== Bos taurus Adenosylhomocysteinase (AHCYL1) ==

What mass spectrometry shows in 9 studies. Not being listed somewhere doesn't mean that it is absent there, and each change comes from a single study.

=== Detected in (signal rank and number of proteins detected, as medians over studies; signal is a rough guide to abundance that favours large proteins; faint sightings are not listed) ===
- cerebral cortex: no. 280 of 1200 (1 study)
- arcuate nucleus: no. 730 of 4300 (1 study)
- testis: no. 850 of 4400 (1 study)
- MDBK cells: no. 910 of 3100 (1 study)
- vitreous humor: no. 610 of 1200 (1 study)
- MDBK cells (Bos taurus with Caprine alphaherpesvirus 1): no. 1000 of 3100 (1 study)
- submandibular gland: no. 1000 of 3100 (1 study)
- endometrial epithelial cells: no. 820 of 1700 (1 study)
- anterior pituitary: no. 1700 of 3800 (1 study)
- kidney: no. 2500 of 5200 (1 study)

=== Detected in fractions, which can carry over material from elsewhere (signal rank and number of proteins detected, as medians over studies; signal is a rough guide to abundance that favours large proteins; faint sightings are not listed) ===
- vitreous humor, extracellular vesicles: no. 290 of 970 (1 study)